Protein composition of myelin purified from mouse cerebral cortex (rows 1–227 of 1136)

Myelin was isolated from mouse cortex by two rounds of sucrose density gradient centrifugation separated by osmotic shocks. The purified membranes were solubilized in detergent, digested, and analysed by data-independent label-free mass spectrometry, with protein amounts estimated from the intensities of each protein's three most intense peptides. Myelin is the compact, lipid-rich membrane that oligodendrocytes wrap around axons in the central nervous system.

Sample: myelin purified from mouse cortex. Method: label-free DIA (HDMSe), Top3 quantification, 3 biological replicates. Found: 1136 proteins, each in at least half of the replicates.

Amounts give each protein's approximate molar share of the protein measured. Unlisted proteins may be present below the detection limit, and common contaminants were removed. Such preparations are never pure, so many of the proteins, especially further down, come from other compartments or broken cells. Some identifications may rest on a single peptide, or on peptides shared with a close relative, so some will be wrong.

Rank,Symbol,Protein name,Share (ppm),Found in,Annotated in
1,Mbp,Myelin basic protein,22000,3/3,myelin membrane and cytoplasm
2,Plp1,Myelin proteolipid protein,20000,3/3,cell membrane and myelin membrane
3,Cnp,"2',3'-cyclic-nucleotide 3'-phosphodiesterase",15000,3/3,membrane and melanosome
4,Eno1,Alpha-enolase,12000,3/3,cytoplasm and cell membrane
5,Mobp,Myelin-associated oligodendrocyte basic protein,10000,3/3,cytoplasm and perinuclear region
6,Mog,Myelin-oligodendrocyte glycoprotein,10000,3/3,membrane
7,Atp5f1b,"ATP synthase F(1) complex catalytic subunit beta, mitochondrial",10000,3/3,mitochondrion
8,Atp1b1,Sodium/potassium-transporting ATPase subunit beta-1,9800,3/3,cell membrane and apical cell membrane
9,Cd81,CD81 antigen,9700,3/3,cell membrane and basolateral cell membrane
10,Atp1a3,Sodium/potassium-transporting ATPase subunit alpha-3,8800,3/3,cell membrane
11,Atp5f1a,"ATP synthase F(1) complex subunit alpha, mitochondrial",8600,3/3,mitochondrion and cell membrane
12,Tuba4a,Tubulin alpha-4A chain,8400,3/3,cytoplasm and cytoskeleton
13,Tuba1c,Tubulin alpha-1C chain,8300,3/3,cytoplasm and cytoskeleton
14,Cldn11,Claudin-11,8200,3/3,cell junction and tight junction
15,Sirt2,NAD-dependent protein deacetylase sirtuin-2,8100,3/3,nucleus and cytoplasm
16,Gapdh,Glyceraldehyde-3-phosphate dehydrogenase,8000,3/3,cytoplasm and cytosol
17,Cnpy2,Protein canopy homolog 2,7700,2/3,endoplasmic reticulum
18,Actb,"Actin, cytoplasmic 1",7600,3/3,cytoplasm and cytoskeleton
19,Got2,"Aspartate aminotransferase, mitochondrial",7000,3/3,mitochondrion and cell membrane
20,Tuba1a,Tubulin alpha-1A chain,6700,3/3,cytoplasm and cytoskeleton
21,Tppp,Tubulin polymerization-promoting protein,6400,3/3,Golgi and cytoplasm
22,Gnao1,Guanine nucleotide-binding protein G(o) subunit alpha,6100,3/3,cell membrane and membrane
23,Mdh2,"Malate dehydrogenase, mitochondrial",6000,3/3,mitochondrion
24,Atp1a1,Sodium/potassium-transporting ATPase subunit alpha-1,5900,3/3,cell membrane and basolateral cell membrane
25,Camk2a,Calcium/calmodulin-dependent protein kinase type II subunit alpha,5900,3/3,cytoplasm and synapse
26,Mag,Myelin-associated glycoprotein,5800,3/3,cell membrane and membrane raft
27,Vdac1,Non-selective voltage-gated ion channel VDAC1,5800,3/3,mitochondrion and cell membrane
28,Tubb4a,Tubulin beta-4A chain,5700,3/3,cytoplasm and cytoskeleton
29,Glul,Glutamine synthetase,5700,3/3,cytoplasm and cytosol
30,Dpysl2,Dihydropyrimidinase-related protein 2,5500,3/3,cytoplasm and cytosol
31,Slc1a2,Excitatory amino acid transporter 2,5300,3/3,cell membrane
32,Cycs,"Cytochrome c, somatic",5000,3/3,mitochondrion
33,Ppia,Peptidyl-prolyl cis-trans isomerase A,5000,3/3,cytoplasm and secreted
34,Gpm6a,Neuronal membrane glycoprotein M6-a,4900,3/3,cell membrane and cell projection
35,Stxbp1,Syntaxin-binding protein 1,4700,3/3,cytoplasm and cytosol
36,Slc25a4,ADP/ATP translocase 1,4600,3/3,mitochondrion and membrane
37,Thy1,Thy-1 membrane glycoprotein,4400,3/3,cell membrane
38,Aco2,"Aconitate hydratase, mitochondrial",4300,3/3,mitochondrion
39,Nme1,Nucleoside diphosphate kinase A,4200,3/3,cytoplasm and nucleus
40,Ckmt1,"Creatine kinase U-type, mitochondrial",4200,3/3,mitochondrion
41,Icam2,Intercellular adhesion molecule 2,4200,2/3,membrane and cell projection
42,Ckb,Creatine kinase B-type,4000,3/3,cytoplasm and cytosol
43,Gnb1,Guanine nucleotide-binding protein G(I)/G(S)/G(T) subunit beta-1,4000,3/3,
44,Atp5po,"ATP synthase peripheral stalk subunit OSCP, mitochondrial",3700,3/3,mitochondrion
45,Stx1b,Syntaxin-1B,3500,3/3,membrane
46,Nefm,Neurofilament medium polypeptide,3500,3/3,cytoplasm and cytoskeleton
47,Tspan2,Tetraspanin-2,3400,3/3,membrane
48,Ca2,Carbonic anhydrase 2,3400,3/3,cytoplasm and cell membrane
49,Gnb2,Guanine nucleotide-binding protein G(I)/G(S)/G(T) subunit beta-2,3400,3/3,cytoplasm and perinuclear region
50,Tuba1b,Tubulin alpha-1B chain,3300,3/3,cytoplasm and cytoskeleton
51,Mtco2,Cytochrome c oxidase subunit 2,3300,3/3,mitochondrion
52,Slc25a3,Solute carrier family 25 member 3,3200,3/3,mitochondrion
53,Basp1,Brain acid soluble protein 1,3200,3/3,cell membrane and cell projection
54,Nefl,Neurofilament light polypeptide,3200,3/3,cell projection and axon
55,Uqcrc2,"Cytochrome b-c1 complex subunit 2, mitochondrial",3200,3/3,mitochondrion
56,Cox4i1,"Cytochrome c oxidase subunit 4 isoform 1, mitochondrial",3200,3/3,mitochondrion
57,Uqcrc1,"Cytochrome b-c1 complex subunit 1, mitochondrial",3200,3/3,mitochondrion
58,Pllp,Plasmolipin,3200,3/3,membrane and cell membrane
59,Pkm,Pyruvate kinase PKM,3100,3/3,cytoplasm and nucleus
60,Atp5pd,"ATP synthase peripheral stalk subunit d, mitochondrial",3100,3/3,mitochondrion
61,Aldoa,Fructose-bisphosphate aldolase A,3100,3/3,cytoplasm and myofibril
62,Syt1,Synaptotagmin-1,3100,3/3,cytoplasmic vesicle and secretory vesicle membrane
63,Hspa8,Heat shock cognate 71 kDa protein,3000,3/3,cytoplasm and melanosome
64,Cfl1,Cofilin-1,3000,3/3,nucleus and cytoplasm
65,Rac1,Ras-related C3 botulinum toxin substrate 1,3000,3/3,cell membrane and melanosome
66,Nme2,Nucleoside diphosphate kinase B,3000,3/3,cytoplasm and cell projection
67,Rab39a,Ras-related protein Rab-39A,3000,3/3,cell membrane and cytoplasmic vesicle
68,Dynll2,"Dynein light chain 2, cytoplasmic",2900,3/3,cytoplasm and cytoskeleton
69,Ina,Alpha-internexin,2900,3/3,
70,Actbl2,Beta-actin-like protein 2,2800,3/3,cytoplasm and cytoskeleton
71,Ncam1,Neural cell adhesion molecule 1,2800,3/3,cell membrane
72,Cs,"Citrate synthase, mitochondrial",2700,3/3,mitochondrion
73,Actc1,"Actin, alpha cardiac muscle 1",2700,3/3,cytoplasm and cytoskeleton
74,Syn1,Synapsin-1,2700,3/3,synapse and Golgi
75,Ndufa4,Cytochrome c oxidase subunit NDUFA4,2600,3/3,mitochondrion
76,Hk1,Hexokinase-1,2600,3/3,mitochondrion and cytoplasm
77,Bcas1,Breast carcinoma-amplified sequence 1 homolog,2600,3/3,cytoplasm
78,Vsx2,Visual system homeobox 2,2600,2/3,nucleus
79,Slc25a5,ADP/ATP translocase 2,2600,3/3,mitochondrion and membrane
80,Eef1a1,Elongation factor 1-alpha 1,2500,3/3,cytoplasm and nucleus
81,Nsf,Vesicle-fusing ATPase,2500,3/3,cytoplasm
82,Syn2,Synapsin-2,2500,3/3,synapse
83,Igsf8,Immunoglobulin superfamily member 8,2500,3/3,cell membrane
84,Rab3a,Ras-related protein Rab-3A,2500,3/3,cytoplasm and cytosol
85,Nup58,Nucleoporin p58/p45,2500,3/3,nucleus and nuclear pore complex
86,Dnm1,Dynamin-1,2500,3/3,cell membrane and membrane
87,Tubb2a,Tubulin beta-2A chain,2500,3/3,cytoplasm and cytoskeleton
88,Snap25,Synaptosomal-associated protein 25,2400,3/3,cytoplasm and perinuclear region
89,Tubb5,Tubulin beta-5 chain,2400,3/3,cytoplasm and cytoskeleton
90,Mif,Macrophage migration inhibitory factor,2300,3/3,secreted and cytoplasm
91,Tkt,Transketolase,2300,3/3,
92,Prdx5,"Peroxiredoxin-5, mitochondrial",2300,3/3,mitochondrion and cytoplasm
93,Gstm1,Glutathione S-transferase Mu 1,2200,3/3,cytoplasm
94,Slc1a3,Excitatory amino acid transporter 1,2200,3/3,cell membrane
95,Calm2,Calmodulin-2,2100,3/3,cytoplasm and cytoskeleton
96,Eef1a2,Elongation factor 1-alpha 2,2100,3/3,endoplasmic reticulum
97,Prdx1,Peroxiredoxin-1,2100,3/3,cytoplasm
98,Ywhaz,14-3-3 protein zeta/delta,2100,3/3,cytoplasm and melanosome
99,Uba52,Ubiquitin-ribosomal protein eL40 fusion protein,2100,3/3,cytoplasm and nucleus
100,Vdac2,Non-selective voltage-gated ion channel VDAC2,2100,3/3,mitochondrion and membrane
101,Gpi,Glucose-6-phosphate isomerase,2100,3/3,cytoplasm and secreted
102,Cend1,Cell cycle exit and neuronal differentiation protein 1,2100,3/3,membrane
103,Tubb4b,Tubulin beta-4B chain,2100,3/3,cytoplasm and cytoskeleton
104,Septin8,Septin-8,2100,3/3,cytoplasm and cytoskeleton
105,Csrp1,Cysteine and glycine-rich protein 1,2100,3/3,nucleus
106,Dlg4,Disks large homolog 4,2100,3/3,cell membrane and postsynaptic density
107,Ndrg1,Protein NDRG1,2100,3/3,cytoplasm and cytosol
108,Septin7,Septin-7,2000,3/3,cytoplasm and chromosome
109,Vdac3,Non-selective voltage-gated ion channel VDAC3,2000,3/3,mitochondrion and membrane
110,Cd9,CD9 antigen,2000,3/3,cell membrane and membrane
111,Qdpr,Dihydropteridine reductase,2000,3/3,
112,Idh3a,"Isocitrate dehydrogenase [NAD] subunit alpha, mitochondrial",2000,3/3,mitochondrion
113,Pacsin2,Protein kinase C and casein kinase substrate in neurons protein 2,2000,3/3,cytoplasm and cytoskeleton
114,Atp5f1c,"ATP synthase F(1) complex subunit gamma, mitochondrial",1900,3/3,mitochondrion
115,Mapt,Microtubule-associated protein tau,1900,3/3,cytoplasm and cytosol
116,Atp5pb,"ATP synthase peripheral stalk subunit b, mitochondrial",1900,3/3,mitochondrion
117,Gng12,Guanine nucleotide-binding protein G(I)/G(S)/G(O) subunit gamma-12,1900,3/3,cell membrane
118,Slc25a22,Mitochondrial glutamate carrier 1,1900,3/3,mitochondrion
119,Atp1a2,Sodium/potassium-transporting ATPase subunit alpha-2,1900,3/3,membrane and cell membrane
120,Pdhb,"Pyruvate dehydrogenase E1 component subunit beta, mitochondrial",1900,3/3,mitochondrion
121,Nfasc,Neurofascin,1900,3/3,cell membrane
122,Gpm6b,Neuronal membrane glycoprotein M6-b,1900,3/3,membrane and cell membrane
123,Sod2,"Superoxide dismutase [Mn], mitochondrial",1900,3/3,mitochondrion
124,Stx1a,Syntaxin-1A,1900,3/3,cytoplasmic vesicle and secretory vesicle
125,Gstp1,Glutathione S-transferase P 1,1800,3/3,cytoplasm and mitochondrion
126,Mtatp8,ATP synthase F(0) complex subunit 8,1800,3/3,mitochondrion
127,Slc44a1,Choline transporter-like protein 1,1800,3/3,cell membrane and mitochondrion
128,Rhob,Rho-related GTP-binding protein RhoB,1800,3/3,late endosome membrane and cell membrane
129,Ndufs1,"NADH-ubiquinone oxidoreductase 75 kDa subunit, mitochondrial",1800,3/3,mitochondrion
130,Canx,Calnexin,1800,3/3,endoplasmic reticulum and mitochondrion
131,Cd82,CD82 antigen,1800,3/3,cell membrane and cytoplasmic vesicle
132,Ywhae,14-3-3 protein epsilon,1800,3/3,nucleus and cytoplasm
133,Atp6v1b2,"V-type proton ATPase subunit B, brain isoform",1700,3/3,apical cell membrane and melanosome
134,Rap1a,Ras-related protein Rap-1A,1700,3/3,cell membrane and cell junction
135,Atp6v0a1,V-type proton ATPase 116 kDa subunit a 1,1700,3/3,cytoplasmic vesicle and clathrin-coated vesicle membrane
136,Slc25a12,"Electrogenic aspartate/glutamate antiporter SLC25A12, mitochondrial",1700,3/3,mitochondrion
137,Rhog,Rho-related GTP-binding protein RhoG,1700,3/3,cell membrane
138,Uqcrfs1,"Cytochrome b-c1 complex subunit Rieske, mitochondrial",1700,3/3,mitochondrion
139,Cox6a1,"Cytochrome c oxidase subunit 6A1, mitochondrial",1700,3/3,mitochondrion
140,Rhoa,Transforming protein RhoA,1600,3/3,cell membrane and cytoplasm
141,Nptn,Neuroplastin,1600,3/3,cell membrane and postsynaptic density
142,Dync1h1,Cytoplasmic dynein 1 heavy chain 1,1600,3/3,cytoplasm and cytoskeleton
143,Gnai2,Guanine nucleotide-binding protein G(i) subunit alpha-2,1600,3/3,cytoplasm and cytoskeleton
144,Pygb,"Glycogen phosphorylase, brain form",1600,3/3,
145,Pgam2,Phosphoglycerate mutase 2,1600,3/3,
146,Plcb1,"1-phosphatidylinositol 4,5-bisphosphate phosphodiesterase beta-1",1600,3/3,nucleus and cytoplasm
147,Cntn1,Contactin-1,1600,3/3,cell membrane
148,Cd47,Leukocyte surface antigen CD47,1600,3/3,cell membrane
149,Gnai1,Guanine nucleotide-binding protein G(i) subunit alpha-1,1600,3/3,nucleus and cytoplasm
150,Sptan1,"Spectrin alpha chain, non-erythrocytic 1",1600,3/3,cytoplasm and cytoskeleton
151,Cox7a2,"Cytochrome c oxidase subunit 7A2, mitochondrial",1600,3/3,mitochondrion
152,Atp6v1c1,V-type proton ATPase subunit C 1,1600,3/3,cytoplasmic vesicle and secretory vesicle
153,Ap2b1,AP-2 complex subunit beta,1600,3/3,cell membrane and membrane
154,Vamp2,Vesicle-associated membrane protein 2,1500,3/3,cytoplasmic vesicle and secretory vesicle
155,Pdha1,"Pyruvate dehydrogenase E1 component subunit alpha, somatic form, mitochondrial",1500,3/3,mitochondrion
156,Camk2b,Calcium/calmodulin-dependent protein kinase type II subunit beta,1500,3/3,cytoplasm and cytoskeleton
157,Sfxn3,Sideroflexin-3,1500,3/3,mitochondrion
158,Atp1b3,Sodium/potassium-transporting ATPase subunit beta-3,1500,3/3,apical cell membrane and basolateral cell membrane
159,Atp5mf,"ATP synthase F(0) complex subunit f, mitochondrial",1500,3/3,mitochondrion
160,Atad3a,ATPase family AAA domain-containing protein 3A,1400,3/3,mitochondrion
161,Bin1,Myc box-dependent-interacting protein 1,1400,3/3,nucleus and cytoplasm
162,Atp6v1e1,V-type proton ATPase subunit E 1,1400,3/3,apical cell membrane and cytoplasmic vesicle
163,Atp2b2,Plasma membrane calcium-transporting ATPase 2,1400,3/3,cell membrane and apical cell membrane
164,Ywhaq,14-3-3 protein theta,1400,3/3,cytoplasm
165,Cryab,Alpha-crystallin B chain,1400,3/3,cytoplasm and cytosol
166,C9,Complement component C9,1400,3/3,secreted and target cell membrane
167,Cox6b1,Cytochrome c oxidase subunit 6B1,1400,3/3,mitochondrion
168,Ermn,Ermin,1300,3/3,cytoplasm and cytoskeleton
169,Rab14,Ras-related protein Rab-14,1300,3/3,recycling endosome and early endosome membrane
170,Sdha,"Succinate dehydrogenase [ubiquinone] flavoprotein subunit, mitochondrial",1300,3/3,mitochondrion
171,Hspd1,"60 kDa heat shock protein, mitochondrial",1300,3/3,mitochondrion
172,Crmp1,Dihydropyrimidinase-related protein 1,1300,3/3,cytoplasm and cytoskeleton
173,Atp5f1d,"ATP synthase F(1) complex subunit delta, mitochondrial",1300,3/3,mitochondrion
174,Atp5me,"ATP synthase F(0) complex subunit e, mitochondrial",1300,3/3,mitochondrion
175,Cox6c,Cytochrome c oxidase subunit 6C,1300,3/3,mitochondrion
176,Arf1,ADP-ribosylation factor 1,1300,3/3,Golgi and synapse
177,Fscn1,Fascin,1300,3/3,cytoplasm and cytosol
178,Dld,"Dihydrolipoyl dehydrogenase, mitochondrial",1300,3/3,mitochondrion and nucleus
179,Mdh1,"Malate dehydrogenase, cytoplasmic",1300,3/3,cytoplasm and cytosol
180,Dynll1,"Dynein light chain 1, cytoplasmic",1300,3/3,cytoplasm and cytoskeleton
181,Cadm4,Cell adhesion molecule 4,1300,3/3,membrane
182,Syt5,Synaptotagmin-5,1300,3/3,cytoplasmic vesicle and secretory vesicle
183,Syp,Synaptophysin,1200,3/3,cytoplasmic vesicle and secretory vesicle
184,Opalin,Opalin,1200,3/3,cell membrane
185,Hspa9,"Stress-70 protein, mitochondrial",1200,3/3,mitochondrion and nucleus
186,Atp5mk,"ATP synthase F(0) complex subunit k, mitochondrial",1200,3/3,mitochondrion
187,Cyc1,"Cytochrome c1, heme protein, mitochondrial",1200,3/3,mitochondrion
188,Gnaq,Guanine nucleotide-binding protein G(q) subunit alpha,1200,3/3,cell membrane and Golgi
189,Pfkm,"ATP-dependent 6-phosphofructokinase, muscle type",1200,3/3,cytoplasm and cell projection
190,Rtn4,Reticulon-4,1200,3/3,endoplasmic reticulum and cell membrane
191,Atp2b1,Plasma membrane calcium-transporting ATPase 1,1200,3/3,cell membrane and basolateral cell membrane
192,Ndufs3,"NADH dehydrogenase [ubiquinone] iron-sulfur protein 3, mitochondrial",1200,3/3,mitochondrion
193,Dlat,"Dihydrolipoyllysine-residue acetyltransferase component of pyruvate dehydrogenase complex, mitochondrial",1200,3/3,mitochondrion
194,Phb2,Prohibitin-2,1200,3/3,mitochondrion and cytoplasm
195,Slc6a1,Sodium- and chloride-dependent GABA transporter 1,1200,3/3,cell membrane and presynapse
196,Sirpa,Tyrosine-protein phosphatase non-receptor type substrate 1,1200,3/3,membrane
197,Rtn1,Reticulon-1,1100,3/3,endoplasmic reticulum and Golgi
198,Ehd3,EH domain-containing protein 3,1100,3/3,recycling endosome membrane and cell membrane
199,Hepacam,Hepatic and glial cell adhesion molecule,1100,3/3,cytoplasm and cell membrane
200,Uqcrb,Cytochrome b-c1 complex subunit 7,1100,3/3,mitochondrion
201,Dlst,"Dihydrolipoyllysine-residue succinyltransferase component of 2-oxoglutarate dehydrogenase complex, mitochondrial",1100,3/3,mitochondrion and nucleus
202,Atp6v1a,V-type proton ATPase catalytic subunit A,1100,3/3,cytoplasm and cytosol
203,Ndufa10,"NADH dehydrogenase [ubiquinone] 1 alpha subcomplex subunit 10, mitochondrial",1100,3/3,mitochondrion
204,Gap43,Neuromodulin,1100,3/3,cell membrane and cell projection
205,Fxyd7,FXYD domain-containing ion transport regulator 7,1100,3/3,cell membrane
206,Ntm,Neurotrimin,1100,3/3,cell membrane
207,Lsamp,Limbic system-associated membrane protein,1100,3/3,cell membrane
208,Atp5mg,"ATP synthase F(0) complex subunit g, mitochondrial",1100,3/3,mitochondrion
209,Stk24,Serine/threonine-protein kinase 24,1100,2/3,cytoplasm and nucleus
210,Vamp3,Vesicle-associated membrane protein 3,1100,3/3,early endosome membrane and recycling endosome membrane
211,Oxct1,"Succinyl-CoA:3-ketoacid coenzyme A transferase 1, mitochondrial",1100,3/3,mitochondrion
212,Acat1,"Acetyl-CoA acetyltransferase, mitochondrial",1100,3/3,mitochondrion
213,Mtco1,Cytochrome c oxidase subunit 1,1100,3/3,mitochondrion
214,Slc12a2,Solute carrier family 12 member 2,1100,3/3,basolateral cell membrane
215,Tubb3,Tubulin beta-3 chain,1100,3/3,cytoplasm and cytoskeleton
216,Rab10,Ras-related protein Rab-10,1100,3/3,cytoplasmic vesicle membrane and Golgi
217,Eno2,Gamma-enolase,1000,3/3,cytoplasm and cell membrane
218,Sptbn1,"Spectrin beta chain, non-erythrocytic 1",1000,3/3,cytoplasm and cytoskeleton
219,Atp1b2,Sodium/potassium-transporting ATPase subunit beta-2,1000,3/3,cell membrane
220,Ndufa8,NADH dehydrogenase [ubiquinone] 1 alpha subcomplex subunit 8,1000,3/3,mitochondrion
221,Immt,MICOS complex subunit Mic60,1000,3/3,mitochondrion
222,Bdh1,"D-beta-hydroxybutyrate dehydrogenase, mitochondrial",1000,3/3,mitochondrion
223,Ndufs2,"NADH dehydrogenase [ubiquinone] iron-sulfur protein 2, mitochondrial",1000,3/3,mitochondrion
224,Cdc42,Cell division control protein 42 homolog,990,3/3,cell membrane and midbody
225,Phb1,Prohibitin 1,990,3/3,mitochondrion and nucleus
226,Cadm3,Cell adhesion molecule 3,980,3/3,cell membrane and cell junction
227,Nipsnap1,Protein NipSnap homolog 1,980,3/3,mitochondrion

The classic myelin proteins lead the list: myelin basic protein, proteolipid protein, CNP, MOBP, MOG, claudin-11, MAG and tetraspanin-2, together with the oligodendrocyte proteins sirtuin-2 and TPPP. Mitochondrial proteins (ATP synthase subunits, VDAC1, cytochrome c) and neuronal or synaptic proteins (Atp1a3, Stxbp1, Camk2a, syntaxin-1B, neurofilament M) show that the fraction is enriched in myelin but not pure, as is typical of cortical preparations. Values are molar shares of all protein quantified in each sample, not absolute amounts.